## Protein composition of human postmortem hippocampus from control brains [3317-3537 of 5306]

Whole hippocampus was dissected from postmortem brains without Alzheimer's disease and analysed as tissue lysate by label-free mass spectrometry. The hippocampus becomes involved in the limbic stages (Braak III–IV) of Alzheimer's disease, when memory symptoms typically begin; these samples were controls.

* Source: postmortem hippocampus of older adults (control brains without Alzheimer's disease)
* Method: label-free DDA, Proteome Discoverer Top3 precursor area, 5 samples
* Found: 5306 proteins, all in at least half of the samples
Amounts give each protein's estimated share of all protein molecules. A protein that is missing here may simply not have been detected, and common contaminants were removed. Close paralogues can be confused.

| Gene | Protein id | Protein | Abundance (ppm) | Seen in |
| --- | --- | --- | --- | --- |
| COQ6 | Q9Y2Z9 | Ubiquinone biosynthesis monooxygenase COQ6, mitochondrial | 17 | 5/5 |
| A1BG | P04217 | Alpha-1B-glycoprotein | 17 | 5/5 |
| SIGMAR1 | Q99720 | Sigma non-opioid intracellular receptor 1 | 17 | 5/5 |
| MOGS | Q13724 | Mannosyl-oligosaccharide glucosidase | 17 | 5/5 |
| GAB1 | Q13480 | GRB2-associated-binding protein 1 | 17 | 5/5 |
| SLC6A9 | P48067 | Sodium- and chloride-dependent glycine transporter 1 | 17 | 5/5 |
| ICAM1 | P05362 | Intercellular adhesion molecule 1 | 17 | 5/5 |
| TACC2 | O95359 | Transforming acidic coiled-coil-containing protein 2 | 17 | 5/5 |
| RMND1 | Q9NWS8 | Required for meiotic nuclear division protein 1 homolog | 17 | 5/5 |
| CMTM5 | Q96DZ9 | CKLF-like MARVEL transmembrane domain-containing protein 5 | 17 | 5/5 |
| ATPAF2 | Q8N5M1 | ATP synthase mitochondrial F1 complex assembly factor 2 | 17 | 5/5 |
| TNXB | P22105 | Tenascin-X | 17 | 5/5 |
| YBX1 | P67809 | Y-box-binding protein 1 | 17 | 5/5 |
| CTNNA1 | P35221 | Catenin alpha-1 | 17 | 5/5 |
| COMMD2 | Q86X83 | COMM domain-containing protein 2 | 17 | 5/5 |
| MRPL39 | Q9NYK5 | Large ribosomal subunit protein mL39 | 17 | 5/5 |
| MARS2 | Q96GW9 | Methionine--tRNA ligase, mitochondrial | 17 | 5/5 |
| TENM2 | Q9NT68 | Teneurin-2 | 17 | 5/5 |
| PPCS | Q9HAB8 | Phosphopantothenate--cysteine ligase | 17 | 5/5 |
| PLTP | P55058 | Phospholipid transfer protein | 17 | 5/5 |
| MRPS31 | Q92665 | Small ribosomal subunit protein mS31 | 17 | 5/5 |
| DDX24 | Q9GZR7 | ATP-dependent RNA helicase DDX24 | 17 | 5/5 |
| L2HGDH | Q9H9P8 | L-2-hydroxyglutarate dehydrogenase, mitochondrial | 17 | 5/5 |
| TCP11L1 | Q9NUJ3 | T-complex protein 11-like protein 1 | 17 | 5/5 |
| SLC25A26 | Q70HW3 | Mitochondrial S-adenosylmethionine carrier protein | 17 | 5/5 |
| NUBPL | Q8TB37 | Iron-sulfur cluster transfer protein NUBPL | 17 | 5/5 |
| USP10 | Q14694 | Ubiquitin carboxyl-terminal hydrolase 10 | 17 | 5/5 |
| CAMK2G | Q13555 | Calcium/calmodulin-dependent protein kinase type II subunit gamma | 17 | 5/5 |
| SRPRB | Q9Y5M8 | Signal recognition particle receptor subunit beta | 17 | 5/5 |
| COMMD5 | Q9GZQ3 | COMM domain-containing protein 5 | 17 | 5/5 |
| EDF1 | O60869 | Endothelial differentiation-related factor 1 | 17 | 5/5 |
| LYRM7 | Q5U5X0 | Complex III assembly factor LYRM7 | 17 | 5/5 |
| CHMP1B | Q7LBR1 | Charged multivesicular body protein 1b | 16 | 5/5 |
| ACBD5 | Q5T8D3 | Acyl-CoA-binding domain-containing protein 5 | 16 | 5/5 |
| HMGCL | P35914 | Hydroxymethylglutaryl-CoA lyase, mitochondrial | 16 | 5/5 |
| WDR82 | Q6UXN9 | WD repeat-containing protein 82 | 16 | 5/5 |
| MADD | Q8WXG6 | MAP kinase-activating death domain protein | 16 | 5/5 |
| NDUFAF2 | Q8N183 | NADH dehydrogenase [ubiquinone] 1 alpha subcomplex assembly factor 2 | 16 | 5/5 |
| DENND1A | Q8TEH3 | DENN domain-containing protein 1A | 16 | 5/5 |
| SEH1L | Q96EE3 | Nucleoporin SEH1 | 16 | 5/5 |
| RBM8A | Q9Y5S9 | RNA-binding protein 8A | 16 | 5/5 |
| ACADS | P16219 | Short-chain specific acyl-CoA dehydrogenase, mitochondrial | 16 | 5/5 |
| MRPL44 | Q9H9J2 | Large ribosomal subunit protein mL44 | 16 | 5/5 |
| MLF1 | P58340 | Myeloid leukemia factor 1 | 16 | 5/5 |
| OSBPL2 | Q9H1P3 | Oxysterol-binding protein-related protein 2 | 16 | 5/5 |
| DDHD2 | O94830 | Triacylglycerol hydrolase DDHD2 | 16 | 5/5 |
| SYNPO2 | Q9UMS6 | Synaptopodin-2 | 16 | 5/5 |
| EPHX2 | P34913 | Bifunctional epoxide hydrolase 2 | 16 | 5/5 |
| MYO1E | Q12965 | Unconventional myosin-Ie | 16 | 5/5 |
| RAP2B | P61225 | Ras-related protein Rap-2b | 16 | 5/5 |
| CSNK1G2 | P78368 | Casein kinase I isoform gamma-2 | 16 | 5/5 |
| EGLN1 | Q9GZT9 | Egl nine homolog 1 | 16 | 5/5 |
| IKBKG | Q9Y6K9 | NF-kappa-B essential modulator | 16 | 5/5 |
| SETD3 | Q86TU7 | Actin-histidine N-methyltransferase | 16 | 5/5 |
| MACROH2A2 | Q9P0M6 | Core histone macro-H2A.2 | 16 | 5/5 |
| EFR3A | Q14156 | Protein EFR3 homolog A | 16 | 5/5 |
| SPRED1 | Q7Z699 | Sprouty-related, EVH1 domain-containing protein 1 | 16 | 5/5 |
| RABIF | P47224 | Guanine nucleotide exchange factor MSS4 | 16 | 5/5 |
| LIN7B | Q9HAP6 | Protein lin-7 homolog B | 16 | 5/5 |
| HMGA1 | P17096 | High mobility group protein HMG-I/HMG-Y | 16 | 5/5 |
| SLC25A36 | Q96CQ1 | Solute carrier family 25 member 36 | 16 | 5/5 |
| ITPR2 | Q14571 | Inositol 1,4,5-trisphosphate-gated calcium channel ITPR2 | 16 | 5/5 |
| CNKSR2 | Q8WXI2 | Connector enhancer of kinase suppressor of ras 2 | 16 | 5/5 |
| GRAMD4 | Q6IC98 | GRAM domain-containing protein 4 | 16 | 5/5 |
| DPH5 | Q9H2P9 | Diphthine methyl ester synthase | 16 | 5/5 |
| MAP3K7 | O43318 | Mitogen-activated protein kinase kinase kinase 7 | 16 | 5/5 |
| DDX42 | Q86XP3 | ATP-dependent RNA helicase DDX42 | 16 | 5/5 |
| LBR | Q14739 | Delta(14)-sterol reductase LBR | 16 | 5/5 |
| ERLIN1 | O75477 | Erlin-1 | 16 | 5/5 |
| MOB2 | Q70IA6 | MOB kinase activator 2 | 16 | 5/5 |
| JPH1 | Q9HDC5 | Junctophilin-1 | 16 | 5/5 |
| KIAA1191 | Q96A73 | Putative monooxygenase p33MONOX | 16 | 5/5 |
| RBM12 | Q9NTZ6 | RNA-binding protein 12 | 16 | 5/5 |
| STX5 | Q13190 | Syntaxin-5 | 16 | 5/5 |
| WWOX | Q9NZC7 | WW domain-containing oxidoreductase | 16 | 5/5 |
| ICA1L | Q8NDH6 | Islet cell autoantigen 1-like protein | 16 | 5/5 |
| RBFOX1 | Q9NWB1 | RNA binding protein fox-1 homolog 1 | 16 | 5/5 |
| G3BP1 | Q13283 | Ras GTPase-activating protein-binding protein 1 | 16 | 5/5 |
| MRPL38 | Q96DV4 | Large ribosomal subunit protein mL38 | 16 | 5/5 |
| PI4KB | Q9UBF8 | Phosphatidylinositol 4-kinase beta | 16 | 5/5 |
| NUDT9 | Q9BW91 | ADP-ribose pyrophosphatase, mitochondrial | 16 | 5/5 |
| COQ7 | Q99807 | NADPH-dependent 3-demethoxyubiquinone 3-hydroxylase, mitochondrial | 16 | 5/5 |
| ELAVL2 | Q12926 | ELAV-like protein 2 | 16 | 5/5 |
| LIMS1 | P48059 | LIM and senescent cell antigen-like-containing domain protein 1 | 16 | 5/5 |
| ITGA1 | P56199 | Integrin alpha-1 | 16 | 5/5 |
| MAGI1 | Q96QZ7 | Membrane-associated guanylate kinase, WW and PDZ domain-containing protein 1 | 16 | 5/5 |
| HTR1A | P08908 | 5-hydroxytryptamine receptor 1A | 16 | 5/5 |
| KIAA0930 | Q6ICG6 | Uncharacterized protein KIAA0930 | 16 | 5/5 |
| SNX7 | Q9UNH6 | Sorting nexin-7 | 16 | 5/5 |
| FMOD | Q06828 | Fibromodulin | 16 | 5/5 |
| DHRS7 | Q9Y394 | Dehydrogenase/reductase SDR family member 7 | 16 | 5/5 |
| SUPT16H | Q9Y5B9 | FACT complex subunit SPT16 | 16 | 5/5 |
| CHN2 | P52757 | Beta-chimaerin | 16 | 5/5 |
| PHACTR2 | O75167 | Phosphatase and actin regulator 2 | 16 | 5/5 |
| NQO1 | P15559 | NAD(P)H dehydrogenase [quinone] 1 | 16 | 5/5 |
| DUSP23 | Q9BVJ7 | Dual specificity protein phosphatase 23 | 16 | 5/5 |
| PRELP | P51888 | Prolargin | 16 | 5/5 |
| SEC23B | Q15437 | Protein transport protein Sec23B | 16 | 5/5 |
| PRKCD | Q05655 | Protein kinase C delta type | 16 | 5/5 |
| TGFBRAP1 | Q8WUH2 | Transforming growth factor-beta receptor-associated protein 1 | 16 | 5/5 |
| CCDC92 | Q53HC0 | Coiled-coil domain-containing protein 92 | 16 | 5/5 |
| ERAP1 | Q9NZ08 | Endoplasmic reticulum aminopeptidase 1 | 16 | 5/5 |
| LYSMD1 | Q96S90 | LysM and putative peptidoglycan-binding domain-containing protein 1 | 16 | 5/5 |
| GPC5 | P78333 | Glypican-5 | 16 | 5/5 |
| SYT11 | Q9BT88 | Synaptotagmin-11 | 15 | 5/5 |
| RAPH1 | Q70E73 | Ras-associated and pleckstrin homology domains-containing protein 1 | 15 | 5/5 |
| ZNF428 | Q96B54 | Zinc finger protein 428 | 15 | 5/5 |
| CISD3 | P0C7P0 | CDGSH iron-sulfur domain-containing protein 3, mitochondrial | 15 | 5/5 |
| VASP | P50552 | Vasodilator-stimulated phosphoprotein | 15 | 5/5 |
| MTMR6 | Q9Y217 | Phosphatidylinositol-3,5-bisphosphate 3-phosphatase MTMR6 | 15 | 5/5 |
| RAB9B | Q9NP90 | Ras-related protein Rab-9B | 15 | 5/5 |
| MOXD1 | Q6UVY6 | DBH-like monooxygenase protein 1 | 15 | 5/5 |
| TMEM63B | Q5T3F8 | Mechanosensitive cation channel TMEM63B | 15 | 5/5 |
| SEC24B | O95487 | Protein transport protein Sec24B | 15 | 5/5 |
| IMPACT | Q9P2X3 | Protein IMPACT | 15 | 5/5 |
| FBLL1 | A6NHQ2 | RNA 2'-O-methyltransferase FBLL1 | 15 | 5/5 |
| GIT2 | Q14161 | ARF GTPase-activating protein GIT2 | 15 | 4/5 |
| FAM120B | Q96EK7 | Constitutive coactivator of peroxisome proliferator-activated receptor gamma | 15 | 5/5 |
| DCTN3 | O75935 | Dynactin subunit 3 | 15 | 4/5 |
| MPP1 | Q00013 | 55 kDa erythrocyte membrane protein | 15 | 5/5 |
| SGSM2 | O43147 | Small G protein signaling modulator 2 | 15 | 5/5 |
| BAD | Q92934 | Bcl2-associated agonist of cell death | 15 | 5/5 |
| MTIF2 | P46199 | Translation initiation factor IF-2, mitochondrial | 15 | 5/5 |
| ZFR | Q96KR1 | Zinc finger RNA-binding protein | 15 | 5/5 |
| RPL39 | P62891 | Large ribosomal subunit protein eL39 | 15 | 5/5 |
| PLG | P00747 | Plasminogen | 15 | 5/5 |
| ABHD6 | Q9BV23 | Monoacylglycerol lipase ABHD6 | 15 | 5/5 |
| CCDC9 | Q9Y3X0 | Coiled-coil domain-containing protein 9 | 15 | 5/5 |
| ADRA2A | P08913 | Alpha-2A adrenergic receptor | 15 | 5/5 |
| PIP4P1 | Q86T03 | Type 1 phosphatidylinositol 4,5-bisphosphate 4-phosphatase | 15 | 5/5 |
| HSDL2 | Q6YN16 | Hydroxysteroid dehydrogenase-like protein 2 | 15 | 5/5 |
| PPP4C | P60510 | Serine/threonine-protein phosphatase 4 catalytic subunit | 15 | 5/5 |
| UAP1L1 | Q3KQV9 | UDP-N-acetylhexosamine pyrophosphorylase-like protein 1 | 15 | 5/5 |
| PPP2R2B | Q00005 | Serine/threonine-protein phosphatase 2A 55 kDa regulatory subunit B beta isoform | 15 | 5/5 |
| EIF1AX | P47813 | Eukaryotic translation initiation factor 1A, X-chromosomal | 15 | 5/5 |
| BCL2L2 | Q92843 | Bcl-2-like protein 2 | 15 | 5/5 |
| PRKCI | P41743 | Protein kinase C iota type | 15 | 5/5 |
| FGF2 | P09038 | Fibroblast growth factor 2 | 15 | 5/5 |
| CDK5RAP3 | Q96JB5 | CDK5 regulatory subunit-associated protein 3 | 15 | 5/5 |
| SMIM20 | Q8N5G0 | Small integral membrane protein 20 | 15 | 5/5 |
| ABCD2 | Q9UBJ2 | ATP-binding cassette sub-family D member 2 | 15 | 5/5 |
| RAB3IP | Q96QF0 | Rab-3A-interacting protein | 15 | 5/5 |
| TMCO1 | Q9UM00 | Calcium load-activated calcium channel | 15 | 5/5 |
| DERL1 | Q9BUN8 | Derlin-1 | 15 | 5/5 |
| TTC5 | Q8N0Z6 | Tetratricopeptide repeat protein 5 | 15 | 5/5 |
| KHDRBS3 | O75525 | KH domain-containing, RNA-binding, signal transduction-associated protein 3 | 15 | 5/5 |
| TMED4 | Q7Z7H5 | Transmembrane emp24 domain-containing protein 4 | 15 | 5/5 |
| SLC4A8 | Q2Y0W8 | Electroneutral sodium bicarbonate exchanger 1 | 15 | 5/5 |
| ABRACL | Q9P1F3 | Costars family protein ABRACL | 15 | 5/5 |
| RAPGEF1 | Q13905 | Rap guanine nucleotide exchange factor 1 | 15 | 5/5 |
| TAX1BP1 | Q86VP1 | Tax1-binding protein 1 | 15 | 5/5 |
| WDFY1 | Q8IWB7 | WD repeat and FYVE domain-containing protein 1 | 15 | 5/5 |
| SPHK2 | Q9NRA0 | Sphingosine kinase 2 | 15 | 5/5 |
| DGKZ | Q13574 | Diacylglycerol kinase zeta | 15 | 5/5 |
| SMU1 | Q2TAY7 | WD40 repeat-containing protein SMU1 | 15 | 5/5 |
| TDRKH | Q9Y2W6 | Tudor and KH domain-containing protein | 15 | 5/5 |
| FBXL15 | Q9H469 | F-box/LRR-repeat protein 15 | 15 | 5/5 |
| BLTP1 | Q2LD37 | Bridge-like lipid transfer protein family member 1 | 15 | 5/5 |
| PISD | Q9UG56 | Phosphatidylserine decarboxylase proenzyme, mitochondrial | 15 | 5/5 |
| AP1AR | Q63HQ0 | AP-1 complex-associated regulatory protein | 15 | 5/5 |
| COQ8A | Q8NI60 | Atypical kinase COQ8A, mitochondrial | 15 | 5/5 |
| HCN1 | O60741 | Potassium/sodium hyperpolarization-activated cyclic nucleotide-gated channel 1 | 15 | 5/5 |
| TPH2 | Q8IWU9 | Tryptophan 5-hydroxylase 2 | 15 | 5/5 |
| F8A1 | P23610 | 40-kDa huntingtin-associated protein | 15 | 5/5 |
| PHACTR3 | Q96KR7 | Phosphatase and actin regulator 3 | 15 | 5/5 |
| NACA | E9PAV3 | Nascent polypeptide-associated complex subunit alpha, muscle-specific form | 15 | 5/5 |
| FNBP1 | Q96RU3 | Formin-binding protein 1 | 15 | 5/5 |
| IDS | P22304 | Iduronate 2-sulfatase | 15 | 5/5 |
| CYTH3 | O43739 | Cytohesin-3 | 15 | 5/5 |
| SCN3B | Q9NY72 | Sodium channel regulatory subunit beta-3 | 15 | 5/5 |
| CLIC6 | Q96NY7 | Chloride intracellular channel protein 6 | 15 | 5/5 |
| ABCB6 | Q9NP58 | ATP-binding cassette sub-family B member 6 | 14 | 5/5 |
| EMC8 | O43402 | ER membrane protein complex subunit 8 | 14 | 5/5 |
| ANKRD34A | Q69YU3 | Ankyrin repeat domain-containing protein 34A | 14 | 5/5 |
| PPIH | O43447 | Peptidyl-prolyl cis-trans isomerase H | 14 | 5/5 |
| MRPL15 | Q9P015 | Large ribosomal subunit protein uL15m | 14 | 5/5 |
| NCSTN | Q92542 | Nicastrin | 14 | 5/5 |
| TMEM63C | Q9P1W3 | Osmosensitive cation channel TMEM63C | 14 | 5/5 |
| DGKI | O75912 | Diacylglycerol kinase iota | 14 | 5/5 |
| PHF5A | Q7RTV0 | PHD finger-like domain-containing protein 5A | 14 | 5/5 |
| GALNT2 | Q10471 | Polypeptide N-acetylgalactosaminyltransferase 2 | 14 | 5/5 |
| PDCD10 | Q9BUL8 | Programmed cell death protein 10 | 14 | 5/5 |
| RPS27A | P62979 | Ubiquitin-ribosomal protein eS31 fusion protein | 14 | 5/5 |
| TIAM1 | Q13009 | Rho guanine nucleotide exchange factor TIAM1 | 14 | 5/5 |
| PRUNE1 | Q86TP1 | Exopolyphosphatase PRUNE1 | 14 | 5/5 |
| CHMP1A | Q9HD42 | Charged multivesicular body protein 1a | 14 | 4/5 |
| SERBP1 | Q8NC51 | SERPINE1 mRNA-binding protein 1 | 14 | 5/5 |
| PNMA8A | Q86V59 | Paraneoplastic antigen-like protein 8A | 14 | 5/5 |
| MYO1B | O43795 | Unconventional myosin-Ib | 14 | 5/5 |
| TRAPPC11 | Q7Z392 | Trafficking protein particle complex subunit 11 | 14 | 5/5 |
| NRDC | O43847 | Nardilysin | 14 | 5/5 |
| NPDC1 | Q9NQX5 | Neural proliferation differentiation and control protein 1 | 14 | 5/5 |
| SUPV3L1 | Q8IYB8 | ATP-dependent RNA helicase SUPV3L1, mitochondrial | 14 | 5/5 |
| SMG1 | Q96Q15 | Serine/threonine-protein kinase SMG1 | 14 | 5/5 |
| MIX23 | Q4VC31 | Protein MIX23 | 14 | 5/5 |
| ACP2 | P11117 | Lysosomal acid phosphatase | 14 | 5/5 |
| TTBK1 | Q5TCY1 | Tau-tubulin kinase 1 | 14 | 5/5 |
| GSTK1 | Q9Y2Q3 | Glutathione S-transferase kappa 1 | 14 | 5/5 |
| ATG4B | Q9Y4P1 | Cysteine protease ATG4B | 14 | 5/5 |
| HTATSF1 | O43719 | 17S U2 SnRNP complex component HTATSF1 | 14 | 5/5 |
| AIDA | Q96BJ3 | Axin interactor, dorsalization-associated protein | 14 | 5/5 |
| TUBA1A | Q71U36 | Tubulin alpha-1A chain | 14 | 5/5 |
| LSM7 | Q9UK45 | U6 snRNA-associated Sm-like protein LSm7 | 14 | 5/5 |
| MRPL3 | P09001 | Large ribosomal subunit protein uL3m | 14 | 5/5 |
| RTL8C | A6ZKI3 | Retrotransposon Gag-like protein 8C | 14 | 5/5 |
| ARHGEF7 | Q14155 | Rho guanine nucleotide exchange factor 7 | 14 | 5/5 |
| LRATD2 | Q96KN1 | Protein LRATD2 | 14 | 5/5 |
| CLIP3 | Q96DZ5 | CAP-Gly domain-containing linker protein 3 | 14 | 5/5 |
| NECTIN2 | Q92692 | Nectin-2 | 14 | 5/5 |
| DRG2 | P55039 | Developmentally-regulated GTP-binding protein 2 | 14 | 5/5 |
| GMPPB | Q9Y5P6 | Mannose-1-phosphate guanylyltransferase catalytic subunit beta | 14 | 5/5 |
| CYP4F11 | Q9HBI6 | Cytochrome P450 4F11 | 14 | 5/5 |
| NUBP2 | Q9Y5Y2 | Cytosolic Fe-S cluster assembly factor NUBP2 | 14 | 5/5 |
| CISD2 | Q8N5K1 | CDGSH iron-sulfur domain-containing protein 2 | 14 | 5/5 |
| DPM1 | O60762 | Dolichol-phosphate mannosyltransferase subunit 1 | 14 | 5/5 |
| NUDCD1 | Q96RS6 | NudC domain-containing protein 1 | 14 | 5/5 |
| MSI2 | Q96DH6 | RNA-binding protein Musashi homolog 2 | 14 | 5/5 |
| SMAD4 | Q13485 | Mothers against decapentaplegic homolog 4 | 14 | 5/5 |
| LRRC73 | Q5JTD7 | Leucine-rich repeat-containing protein 73 | 14 | 5/5 |
| LAGE3 | Q14657 | EKC/KEOPS complex subunit LAGE3 | 14 | 5/5 |
| ALS2 | Q96Q42 | Alsin | 14 | 5/5 |